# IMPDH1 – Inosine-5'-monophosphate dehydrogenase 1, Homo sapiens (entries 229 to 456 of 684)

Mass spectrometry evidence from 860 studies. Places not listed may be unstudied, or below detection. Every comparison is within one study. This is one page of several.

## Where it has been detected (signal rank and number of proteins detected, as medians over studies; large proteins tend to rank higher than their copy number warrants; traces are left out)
• H1975 cells [#1500 of 3000 (1 study)]
• glioma stem cells [#2500 of 8500 (2 studies, 2300 to 2700)]
• HK-2 cells (Homo sapiens with Severe acute respiratory syndrome coronavirus 2) [#1800 of 4300 (1 study)]
• A375R cells [#2100 of 5600 (1 study)]
• HFFF-TERT fibroblasts (Homo sapiens with Human betaherpesvirus 5) [#2300 of 7000 (2 studies, 1400 to 3200)]
• SD-1 cells [#2100 of 5700 (1 study)]
• cortical organoids [#2200 of 6100 (1 study)]
• iPSC-derived astrocytes [#2300 of 6900 (2 studies, 1200 to 3400)]
• A549 cells [#2200 of 6500 (24 studies, middle half 2100 to 2600)]
• T47D cells [#2100 of 5600 (5 studies, 1200 to 4700)]
• HUVEC [#2300 of 6500 (5 studies, 2000 to 2700)]
• H460 cells [#1900 of 4800 (2 studies, 1900 to 2000)]
• SNU-387 cells [#2200 of 6300 (2 studies, 1800 to 2600)]
• kidney tubular epithelial cells [#2700 of 9200 (1 study)]
• HFFF-TERT fibroblasts [#2300 of 6900 (2 studies, 2000 to 2700)]
• MDA-MB-231-LM2 cells [#2100 of 5600 (1 study)]
• peripheral blood mononuclear cells [#2200 of 6100 (4 studies, 1100 to 3300)]
• Hs 578T cells [#2100 of 5600 (2 studies, 1100 to 3200)]
• bronchial epithelial cells [#2100 of 5500 (1 study)]
• dermal lymphatic endothelial cells [#1900 of 4600 (1 study)]
• NCI-H929 cells [#2600 of 8500 (1 study)]
• MDA-MB-468 cells [#2200 of 6200 (4 studies, 1900 to 4500)]
• intracellular in epithelial cells (Pseudomonas aeruginosa with Homo sapiens) [#1900 of 4200 (1 study)]
• ES-2 cells [#2000 of 4800 (1 study)]
• induced neurons [#2400 of 6700 (4 studies, 2000 to 2700)]
• PEER cells [#1700 of 3400 (1 study)]
• peripheral blood leukemia cells [#2200 of 5600 (3 studies, 1900 to 2700)]
• aortic smooth muscle cells [#2100 of 5300 (1 study)]
• A673 cells [#2200 of 5900 (2 studies, 1900 to 2600)]
• iPSC-derived midbrain progenitor cells [#2400 of 6700 (1 study)]
• B-ALL cells [#1200 of 1800 (1 study)]
• HFFF-TERT fibroblasts (Homo sapiens with Vaccinia virus) [#2400 of 6900 (2 studies, 2000 to 2900)]
• BT-20 cells [#2600 of 8100 (1 study)]
• A549-ACE2 cells (Homo sapiens with Severe acute respiratory syndrome-related coronavirus) [#2200 of 5700 (1 study)]
• KM12 cells [#2400 of 6700 (1 study)]
• leukemic stem/progenitor cells [#2600 of 7800 (1 study)]
• SKOV3-IP1 cells [#2300 of 6300 (1 study)]
• 92-1 cells [#1600 of 2900 (1 study)]
• CCRF-CEM cells [#1800 of 3600 (1 study)]
• SGBS preadipocytes [#1500 of 2600 (1 study)]
• internal thoracic artery endothelial cells [#1600 of 3000 (1 study)]
• RC-K8 cells [#2600 of 7800 (1 study)]
• 2-cell embryo [#2300 of 6100 (1 study)]
• peripheral blood AML blasts [#2200 of 5500 (1 study)]
• KURAMOCHI cells [#2100 of 5100 (1 study)]
• LNCaP cells [#2400 of 6300 (5 studies, 1800 to 3500)]
• LS174T cells [#2100 of 4700 (2 studies, 1300 to 2900)]
• MOLT-16 cells [#1700 of 3400 (1 study)]
• bronchial epithelial cells (Homo sapiens with Severe acute respiratory syndrome-related coronavirus) [#2200 of 5400 (1 study)]
• A549 cells (Homo sapiens with Severe acute respiratory syndrome coronavirus 2) [#1900 of 4100 (4 studies, 1400 to 2100)]
• macrophages [#1900 of 3900 (1 study)]
• Panc-1 cells [#2500 of 6600 (5 studies, 2100 to 3400)]
• limbal epithelial stem cells [#2000 of 4100 (1 study)]
• colorectal cancer organoids [#2400 of 6300 (2 studies, 2200 to 2700)]
• prostate tumor orthograft (Homo sapiens with Mus musculus) [#1700 of 3000 (1 study)]
• SQ20B cells [#1700 of 3200 (1 study)]
• HPNE cells [#2200 of 4900 (1 study)]
• 451Lu cells [#1900 of 4000 (1 study)]
• Ishikawa cells [#2200 of 5400 (2 studies, 880 to 3600)]
• prostate cancer organoids [#2600 of 7100 (1 study)]
• bronchial epithelial cells (Homo sapiens with Severe acute respiratory syndrome coronavirus 2) [#2200 of 5400 (1 study)]
• U2OS cells [#2500 of 6400 (15 studies, middle half 2000 to 3100)]
• pleura [#2300 of 5500 (1 study)]
• tumor interstitial fluid [#1500 of 2200 (1 study)]
• KG-1a cells [#2400 of 6000 (1 study)]
• K029A cells [#2500 of 6600 (1 study)]
• HFF-1 cells [#2600 of 7200 (2 studies, 2000 to 3300)]
• cervical squamous cell carcinoma cells [#2500 of 6300 (1 study)]
• LM3 cells [#2300 of 5300 (1 study)]
• NCI-H292 cells [#2400 of 6000 (1 study)]
• hESC-derived organoids [#2700 of 7200 (1 study)]
• mobilized peripheral blood CD34+ cells [#2900 of 8300 (1 study)]
• iPSC-derived endothelial cells [#2600 of 6700 (1 study)]
• cultured breast cell line [#2600 of 6900 (1 study)]
• luminal progenitor cells [#2400 of 5800 (1 study)]
• MDA-MB-231 cells [#2300 of 5300 (26 studies, middle half 2000 to 2800)]
• NCH82 cells [#1600 of 2600 (1 study)]
• AC16 cells (Homo sapiens with Severe acute respiratory syndrome coronavirus 2) [#2100 of 4400 (1 study)]
• THP-1 macrophages [#2200 of 4900 (7 studies, 1200 to 3300)]
• bone marrow leukemic blasts [#1500 of 2200 (1 study)]
• QBI-293 cells [#2700 of 7000 (1 study)]
• SCC13 cells [#2100 of 4400 (1 study)]
• liver sinusoidal endothelial cells [#2700 of 6800 (1 study)]
• cancer-associated fibroblasts [#2600 of 6700 (2 studies, 2300 to 3000)]
• dermal fibroblasts [#2400 of 5700 (8 studies, middle half 1700 to 2600)]
• A2780 cells [#2800 of 7300 (3 studies, 2400 to 3000)]
• TT cells [#2900 of 8100 (1 study)]
• prostate cancer cells [#3000 of 8400 (2 studies, 2300 to 3700)]
• HSB-2 cells [#1900 of 3300 (1 study)]
• gastric cancer cell lines [#2800 of 7500 (1 study)]
• HFFF-TERT fibroblasts (Homo sapiens with human cytomegalovirus) [#2500 of 5800 (1 study)]
• epidermis of skin equivalent [#2000 of 3700 (1 study)]
• 22Rv1 cells [#2400 of 5200 (7 studies, 980 to 2800)]
• KGN cells [#2100 of 4100 (1 study)]
• PC-3 cells [#2600 of 6400 (9 studies, middle half 1900 to 2800)]
• bone marrow mesenchymal stromal cells [#2500 of 5800 (1 study)]
• myoblasts (Homo sapiens with Zika virus) [#1900 of 3300 (1 study)]
• NT2-D1 cells [#2300 of 4800 (1 study)]
• glioblastoma cells [#2400 of 5400 (4 studies, 1500 to 6600)]
• microglia [#2800 of 7200 (1 study)]
• T cells [#2100 of 4100 (4 studies, 1600 to 2400)]
• hTERT-BJ-5ta fibroblasts [#1600 of 2300 (1 study)]
• DU145 cells [#2600 of 6200 (2 studies, 2500 to 2800)]
• endothelial colony forming cells [#3000 of 8300 (1 study)]
• naive T cells [#2500 of 5400 (1 study)]
• OE33 cells [#2500 of 5500 (1 study)]
• pancreatic stellate cells [#2200 of 4200 (1 study)]
• sperm [#2400 of 5000 (4 studies, 1500 to 3100)]
• LM2 cells [#2900 of 7400 (1 study)]
• iPSC-derived macrophages [#2900 of 7200 (2 studies, 2300 to 3400)]
• DLD-1 cells [#2100 of 3800 (9 studies, middle half 1500 to 2100)]
• germinal vesicle oocytes [#2600 of 6000 (1 study)]
• HFFF2 cells [#2800 of 6700 (1 study)]
• exocrine pancreas [#2600 of 5800 (2 studies, 2200 to 3000)]
• ovarian carcinoma [#2200 of 4400 (1 study)]
• HEL cells [#2500 of 5500 (1 study)]
• SK-N-SH cells (Homo sapiens with West Nile virus) [#1900 of 3200 (1 study)]
• HepG2 cells [#2900 of 7000 (16 studies, middle half 2300 to 3200)]
• UMRC-2 cells [#1700 of 2400 (1 study)]
• uterine fluid [#1700 of 2400 (1 study)]
• ALL-SIL cells [#2000 of 3300 (1 study)]
• iPSC-derived myoblasts [#2600 of 5700 (1 study)]
• RD cells (Homo sapiens with Enterovirus A71) [#1800 of 2600 (1 study)]
• carotid atherosclerotic plaque [#2300 of 4400 (1 study)]
• SK-N-SH cells (Homo sapiens with Severe acute respiratory syndrome coronavirus 2) [#2400 of 4600 (1 study)]
• rectal cancer [#2200 of 4000 (1 study)]
• induced regulatory T cells [#2100 of 3500 (1 study)]
• Calu-3 cells (Homo sapiens with Severe acute respiratory syndrome coronavirus 2) [#3000 of 7400 (3 studies, 2200 to 4200)]
• trophoblast stem cells [#2500 of 5200 (2 studies, 2400 to 2600)]
• LNCaP AI cells [#2900 of 6700 (1 study)]
• Ewing sarcoma xenograft tumors (Homo sapiens with Mus musculus) [#2600 of 5600 (1 study)]
• myoblasts [#2000 of 3400 (1 study)]
• colon organoids [#3000 of 7500 (1 study)]
• fibroblasts (Homo sapiens with Human betaherpesvirus 5) [#2900 of 6900 (1 study)]
• lung tumor [#2700 of 5900 (2 studies, 2500 to 2900)]
• HT-1080 cells [#2900 of 6600 (4 studies, 2400 to 4000)]
• Huh7 cells (Homo sapiens with SARS coronavirus) [#2900 of 6500 (1 study)]
• iPSC-derived microglia [#2900 of 6500 (3 studies, 1900 to 3100)]
• HPAF-II cells [#2500 of 4900 (1 study)]
• colorectal tumor [#2800 of 6100 (3 studies, 1200 to 3400)]
• CD4+ T cells [#3200 of 7700 (2 studies, 2800 to 3500)]
• SK-N-SH cells (Homo sapiens with Japanese encephalitis virus) [#2000 of 3200 (1 study)]
• SK-MEL-147 cells [#3200 of 8000 (1 study)]
• colon [#2800 of 5800 (2 studies, 930 to 4600)]
• EA.hy926 cells [#3200 of 7900 (2 studies)]
• HEK293T cells (Homo sapiens with Severe acute respiratory syndrome coronavirus 2) [#2600 of 5200 (1 study)]
• fibroblasts [#3000 of 6800 (5 studies, 1600 to 3200)]
• SNU-423 cells [#3000 of 6600 (1 study)]
• CD8+ T cells [#2000 of 2900 (1 study)]
• SET-2 cells [#2800 of 5900 (1 study)]
• HMC3 cells [#3300 of 8100 (2 studies, 1700 to 4800)]
• Huh7 xenograft tumor (Homo sapiens with Mus musculus) [#2400 of 4400 (1 study)]
• nasal mucosa [#2300 of 4000 (1 study)]
• Expi293F cells [#2100 of 3400 (1 study)]
• soleus muscle [#2800 of 5800 (1 study)]
• iPSC-derived dopaminergic neurons [#3400 of 8800 (1 study)]
• UM-UC-3 cells [#2600 of 5200 (1 study)]
• HFFF2 cells (Homo sapiens with Human betaherpesvirus 5) [#3000 of 6800 (1 study)]
• fibroblasts (Homo sapiens with Murine respirovirus) [#3200 of 7300 (1 study)]
• neural stem cells [#3400 of 8400 (2 studies, 2400 to 4400)]
• adipocytes [#2300 of 3700 (2 studies, 1500 to 3000)]
• AC16 cells [#3000 of 6500 (2 studies, 2500 to 3500)]
• induced pluripotent stem cells [#3300 of 7800 (13 studies, middle half 2700 to 4200)]
• meibomian gland carcinoma cells [#2300 of 3800 (1 study)]
• hTERT RPE-1 cells [#3200 of 7100 (3 studies, 2000 to 3400)]
• CD4+CCR6+ T cells [#2700 of 5000 (1 study)]
• subcutaneous adipose tissue [#2600 of 4800 (2 studies, 1500 to 3700)]
• peripheral blood leukocytes [#2400 of 4100 (1 study)]
• A549 cells (Homo sapiens with Simian adenovirus Y25 with Severe acute respiratory syndrome coronavirus 2) [#3000 of 6400 (1 study)]
• iPSC-derived neurons [#3300 of 7500 (4 studies, 2300 to 4300)]
• SK-N-SH cells [#2200 of 3300 (1 study)]
• OCI-Ly1 cells [#3400 of 7900 (1 study)]
• THP-1 macrophages (Homo sapiens with Vaccinia virus) [#3300 of 7200 (1 study)]
• lung adenocarcinoma cells [#3200 of 7100 (2 studies, 1600 to 4800)]
• neural progenitor cells [#3300 of 7500 (2 studies, 2800 to 3800)]
• dental pulp stem cells [#2500 of 4400 (1 study)]
• A549-hACE2 cells (Homo sapiens with Severe acute respiratory syndrome coronavirus 2) [#3200 of 6700 (1 study)]
• skin fibroblasts [#2500 of 4300 (6 studies, 1100 to 3800)]
• midbrain organoids [#3100 of 6300 (1 study)]
• MRC-5 cells (Homo sapiens with Simian adenovirus Y25 with Severe acute respiratory syndrome coronavirus 2) [#3000 of 5900 (1 study)]
• SK-OV-3 cells [#2700 of 4900 (2 studies, 2400 to 3000)]
• IMR-32 cells [#2200 of 3200 (1 study)]
• Ewing sarcoma cells [#3300 of 7300 (1 study)]
• QH cells [#2300 of 3500 (1 study)]
• H9 embryonic stem cells [#2600 of 4600 (1 study)]
• VCaP cells [#3100 of 6300 (2 studies, 3000 to 3200)]
• granulosa cells [#3000 of 5700 (1 study)]
• HPAC cells [#3100 of 6100 (1 study)]
• A549-hACE2 cells [#3200 of 6700 (1 study)]
• HFF-1 cells (Homo sapiens with Human betaherpesvirus 5) [#2800 of 5100 (1 study)]
• CD34+ bone marrow cells [#2500 of 4100 (1 study)]
• cancer cell lines [#3300 of 6900 (2 studies, 2100 to 4500)]
• 293T cells [#2900 of 5400 (2 studies, 1500 to 4300)]
• low-grade serous ovarian carcinoma cell lines [#3000 of 5500 (1 study)]
• synovial fibroblasts [#3100 of 6000 (1 study)]
• bone marrow stromal stem cells [#2400 of 3700 (1 study)]
• colorectal adenoma [#3200 of 6300 (2 studies, 1800 to 4600)]
• GAMG cells [#3400 of 7000 (2 studies, 3300 to 3400)]
• IMR-90 cells [#3500 of 7500 (1 study)]
• U-87 MG cells [#3600 of 7900 (2 studies, 3100 to 4100)]
• SU.86.86 cells [#3600 of 7900 (1 study)]
• Burkitt lymphoma tumor [#2800 of 4900 (1 study)]
• ovarian clear cell carcinoma cells [#3200 of 6100 (1 study)]
• HCT-15 cells [#3100 of 5900 (2 studies, 2200 to 4100)]
• 143B cells [#2800 of 4500 (1 study)]
• diffuse intrinsic pontine glioma cells [#2500 of 3800 (1 study)]
• pancreatic stroma [#3000 of 5300 (1 study)]
• D283 Med cells [#4100 of 9600 (1 study)]
• A549 cells (Homo sapiens with Influenza A virus) [#3500 of 7100 (4 studies, 2200 to 3800)]
• lung [#3200 of 5800 (5 studies, 1600 to 4100)]
• Huh7 cells (Homo sapiens with Severe acute respiratory syndrome coronavirus 2) [#3200 of 5900 (2 studies, 2200 to 4300)]
• kidney organoids [#2700 of 4200 (1 study)]
• A549 cells (Homo sapiens with Influenza B virus) [#3100 of 5300 (1 study)]
• BeWo b30 cells [#2700 of 4000 (1 study)]
• EBC-1 cells [#3600 of 7100 (1 study)]
• breast [#3500 of 6600 (2 studies, 3000 to 3900)]
• CD4+ CAR-T cells [#3000 of 5100 (1 study)]
• JHOC-5 cells [#3500 of 6900 (2 studies, 3300 to 3800)]
• bladder cancer cell lines [#3000 of 4900 (1 study)]
• MRC-5 cells [#3300 of 5900 (1 study)]
• CaOV3 cells [#3000 of 5000 (1 study)]
• AsPC-1 cells [#3100 of 5300 (2 studies, 2000 to 4300)]
• colon cancer cells [#3400 of 6100 (1 study)]
• liver metastasis [#3700 of 7000 (1 study)]
• skin [#3100 of 5000 (2 studies, 2700 to 3500)]
• cardiac organoids [#3600 of 6600 (1 study)]
• MOLT-4 cells [#3300 of 5600 (2 studies, 2800 to 3800)]
• KBM-7 cells [#3900 of 7500 (1 study)]